**Ala-Asn**

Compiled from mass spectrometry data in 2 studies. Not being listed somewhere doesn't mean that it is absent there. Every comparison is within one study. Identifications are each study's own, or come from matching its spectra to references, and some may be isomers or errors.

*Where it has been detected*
- jejunum lumen (Homo sapiens)  1 study
- intestinal lumen (Homo sapiens)  1 study
- stool (Homo sapiens)  1 study